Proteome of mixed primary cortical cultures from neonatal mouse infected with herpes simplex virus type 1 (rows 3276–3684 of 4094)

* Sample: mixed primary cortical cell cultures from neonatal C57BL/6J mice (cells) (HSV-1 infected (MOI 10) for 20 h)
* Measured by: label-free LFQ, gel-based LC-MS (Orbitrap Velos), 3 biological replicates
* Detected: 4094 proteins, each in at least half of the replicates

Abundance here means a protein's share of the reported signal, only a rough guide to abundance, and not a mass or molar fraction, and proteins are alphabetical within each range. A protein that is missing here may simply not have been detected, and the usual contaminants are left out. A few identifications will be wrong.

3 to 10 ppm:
* 5730455P16Rik
* Aamdc
* Aars2
* Abca3
* Acad11
* Acot8
* Acp6
* Adgrl1
* Adgrl2
* Agpat1
* Agpat5
* Aida
* Aig1
* Akr1c13
* Akt2
* Aldh16a1
* Alg9
* Amer2
* Anapc4
* Angel2
* Ano10
* Ano6
* Apaf1
* Arfgap1
* Arfgap3
* Arfgef1
* Arfip2
* Arhgdib
* Aspscr1
* Astn1
* Atg7
* Atl2
* Atp6ap1
* Atp6ap2
* Atpaf2
* Atrn
* Bbs2
* Bcap29
* Bckdhb
* Bet1
* Bloc1s1
* Bnip1
* Borcs5
* Cadm1
* Camsap2
* Casp6
* Cav1
* Ccdc134
* Ccdc22
* Ccdc91
* Ccnk
* Cd109
* Cd180
* Cdc27
* Cdc40
* Cdk5rap3
* Cdk9
* Cdkn2c
* Cert1
* Cfap36
* Chd3
* Chmp7
* Clcn6
* Cln5
* Clpp
* Cnot3
* Cnpy4
* Cog7
* Col12a1
* Commd1
* Cox20
* Cox7a1
* Cpne4
* Cpsf4
* Crb2
* Crnkl1
* Ctc1
* Ctnnal1
* Ctsh
* Ctss
* Cux1
* Cwf19l1
* Cybc1
* Dctn6
* Dera
* Dhrs13
* Dmac2l
* Dmxl2
* Dnaja4
* Dnajc2
* Dpf2
* Dpp9
* Drap1
* Dync2li1
* Dynlrb2
* Dyrk1a
* Eif2b2
* Epha4
* Exoc5
* Ext2
* Extl3
* Faah
* Fam120b
* Fam120c
* Fdx1
* Fgf1
* Fhip2a
* Fip1l1
* Focad
* Frg1
* Fsd1l
* Fut11
* Gab1
* Gabarapl1
* Gale
* Galm
* Gan
* Gca
* Gcat
* Gmpr
* Gnaz
* Golga7
* Gpc4
* Gria1
* Grm5
* Grwd1
* Gstt1
* Gtf3c4
* Gtf3c5
* Gucy1a1
* Gulp1
* Hacd2
* Hars2
* Hccs
* Hectd4
* Herc2
* Hikeshi
* Hmgcr
* Hs1bp3
* Ift27
* Ikbip
* Il6st
* Inpp5a
* Inpp5f
* Itga3
* Jam3
* Jpt1
* Katnb1
* Keap1
* Kiaa0319l
* Kif13b
* Kin
* Klc4
* Lars2
* Las1l
* Limch1
* Lrba
* Lrp1b
* Lrp2
* Lyrm4
* Mad1l1
* Man1c1
* Manba
* Manea
* Med8
* Mfn1
* Mgll
* Mgrn1
* Mif4gd
* Mob2
* Morf4l2
* Mospd2
* Mov10
* Mrpl3
* Mrpl41
* Mrpl47
* Mrpl50
* Mrps11
* Mrps15
* Mrps24
* Mrto4
* Mt1
* Mtmr9
* Mycbp
* Myo1b
* Myo7a
* Nanp
* Ndrg4
* Ndufaf3
* Nf1
* Ngef
* Niban1
* Nme7
* Nol3
* Nolc1
* Nt5c3b
* Nudt5
* Oard1
* Osbpl11
* Osbpl9
* Oscp1
* Osmr
* P2rx4
* Papss2
* Parl
* Patz1
* Pbxip1
* Pcdh9
* Pcf11
* Pcid2
* Pdk3
* Pex5
* Phldb1
* Pigo
* Pih1d1
* Pir
* Pisd
* Plcd4
* Plcl1
* Plcxd3
* Plekha7
* Plin3
* Plod2
* Plscr1
* Plxdc2
* Pola2
* Pold2
* Poldip3
* Polr1c
* Ppfia2
* Ppp1r9a
* Ppp2r5a
* Ppwd1
* Prkcb
* Prpf3
* Prrc2a
* Prrc2c
* Prxl2b
* Psmg2
* Ptpn13
* Pum2
* Pus7
* Pwp1
* Qtrt2
* Rab33b/Rab33a
* Rabgef1
* Rad23a
* Rars2
* Rassf2
* Raver1
* Retreg3
* Rfc5
* Rftn2
* Rigi
* Rimoc1
* Rmnd1
* Rock1
* Rpf2
* Rpl36a
* Rpp30
* Rras2
* Rsl1d1
* S100b
* Scamp3
* Sdk2
* Seh1l
* Selenoi
* Selenow
* Septin10
* Sgsh
* Sh3bgrl2
* Slc25a17
* Slc25a23
* Slc25a51
* Slc2a1
* Slc30a9
* Slc35a1
* Slc35a2
* Slc38a1
* Smad2
* Smyd5
* Snap47
* Snx30
* Snx7
* Son
* Spast
* Sptlc2
* Srek1
* Srpra
* Srxn1
* Stam2
* Stk38
* Sumf2
* Svop
* Syt5
* Tacc2
* Tapt1
* Tbc1d23
* Tdrd3
* Thtpa
* Timm10b
* Tm9sf1
* Tmem106b
* Tmem132b
* Tmem205
* Tmt1a
* Tnr
* Tom1l1
* Tor1b
* Tor2a
* Tox/Tox3/Tox4
* Tppp
* Trappc11
* Trappc12
* Trappc2l
* Trim67
* Trim9
* Ttc19
* Ttc3
* Txndc15
* Txnl4a
* Uaca
* Uck1
* Uevld
* Urm1
* Use1
* Usp15
* Vangl2
* Vars2
* Vasp
* Vcpip1
* Vmp1
* Vps11
* Vps39
* Wasf1
* Wdr11
* Wdr33
* Wdr37
* Wdr44
* Wdr6
* Xxylt1
* Yeats4
* Yif1b
* Yipf3
* Yy1/Yy2
* Zc3h4
* Zc3hc1
* Zhx2

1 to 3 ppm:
* Acbd5
* Armt1
* Atg16l1
* Borcs7
* Ccdc93
* Cog2
* Commd4
* Commd8
* Coro2b
* Cracd
* Crebbp
* Cyp1b1
* Dcaf1
* Dhcr24
* Dhx29
* Ehmt2
* Endog
* Fkbp11
* Gdpd2
* Gja1
* Gla
* Golim4
* Gtf2f1
* Hectd3
* Igbp1
* Itpr2
* L3hypdh
* Med24
* Mettl1
* Mpv17
* Myadm
* Nck2
* Ngly1
* Nlgn3
* Nrxn2
* Nudcd3
* Os9
* Pak3
* Pdzd8
* Pgghg
* Pigg
* Ppcs
* Ppp1r8
* Psd3
* Ptpmt1
* Ptrh1
* Pym1
* Q5EBG8 – Uncharacterized protein C1orf50 homolog
* Rela
* Rgs10
* Ripk1
* Rundc3a
* Spats2
* Stxbp3
* Tcof1
* Thnsl2
* Thumpd3
* Tm7sf3
* Tmed5
* Wdr45
* Wnk1